snrp-200 – U5 small nuclear ribonucleoprotein 200 kDa helicase, Caenorhabditis elegans [Q9U2G0]

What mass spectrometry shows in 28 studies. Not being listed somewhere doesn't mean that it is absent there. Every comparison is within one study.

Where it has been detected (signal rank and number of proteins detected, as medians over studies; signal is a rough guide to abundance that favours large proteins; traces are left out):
young adult  rank 340 of 4900 (3 studies, 240 to 370)
gonad  rank 250 of 2500 (1 study)
embryo  rank 260 of 1900 (1 study)
whole animal  rank 620 of 4700 (4 studies, 490 to 780)
larva  rank 530 of 3300 (1 study)
dauer larva  rank 720 of 3100 (1 study)
L4 larva  rank 1100 of 3800 (2 studies, 780 to 1500)
whole body  rank 1400 of 5100 (7 studies, 810 to 2600)
whole organism  rank 1300 of 4100 (6 studies, 740 to 1800)
gravid adult  rank 1500 of 3400 (1 study)
adult worm  rank 1200 of 1900 (1 study)

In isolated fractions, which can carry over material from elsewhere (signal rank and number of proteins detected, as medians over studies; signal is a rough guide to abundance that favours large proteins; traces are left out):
whole animal, insoluble fraction  rank 470 of 3900 (1 study)
whole-animal lysate, insoluble fraction  rank 400 of 2700 (1 study)
L4 larva, mitochondria  rank 940 of 5900 (1 study)
whole animal, polysomes  rank 670 of 2900 (1 study)
whole-animal lysate, soluble fraction  rank 780 of 4000 (1 study)

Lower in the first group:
soluble fraction of lysate from non-synchronized hsp-17 deletion Caenorhabditis elegans heated at 37 °C; added Sip1 vs no added chaperone: 1.6-fold (n=4)
whole adult C. elegans worms; daf-2(e1370) vs wild type, both at day 15 of adulthood: 1.8-fold (n=4)

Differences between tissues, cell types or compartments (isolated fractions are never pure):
Caenorhabditis elegans; gonad vs intestine, single-worm tissue: 47-fold higher (n=6)
Caenorhabditis elegans; gonad vs intestine, tissue pooled from five worms: 3.2-fold higher (n=4)
Caenorhabditis elegans; gonad vs intestine: 18-fold higher (n=3)